## serine/threonine protein kinase 3 (At5g08160) in Arabidopsis thaliana [AT5G08160]

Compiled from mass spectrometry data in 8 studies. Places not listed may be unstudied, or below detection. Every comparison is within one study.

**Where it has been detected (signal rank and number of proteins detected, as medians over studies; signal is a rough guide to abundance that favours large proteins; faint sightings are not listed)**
- root [rank 3100 of 7600 (3 studies, 2000 to 3500)]
- seedling [rank 3400 of 5400 (3 studies, 1900 to 3800)]

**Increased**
- nitrogen starvation vs control with nitrogen — Arabidopsis thaliana Col-0 plants — 1.8-fold (n=4)
- nitrogen starvation vs control with nitrogen, in atg5 knockout — Arabidopsis thaliana plants — 1.7-fold (n=4)
- nitrogen starvation vs control with nitrogen, in atg7 knockout — Arabidopsis thaliana plants — 2.8-fold (n=4)

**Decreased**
- 96 h white light vs 0 h (etiolated) — whole seedlings of Arabidopsis thaliana Col-0 grown 3 days in the dark — 3.5-fold (n=3)

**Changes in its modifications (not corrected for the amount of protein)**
- K63 ubiquitination (K-ε-GG) (AT5G08160): dexamethasone (10 µM, 6 h, VND7 induction) vs mock, in VND7-VP16-GR line — 10-day-old Arabidopsis thaliana seedlings — quantified only in VND7 mock (n=4)
- K66 ubiquitination (K-ε-GG) (AT5G08160): dexamethasone (10 µM, 6 h, VND7 induction) vs mock, in VND7-VP16-GR line — 10-day-old Arabidopsis thaliana seedlings — 2.1-fold higher (n=4)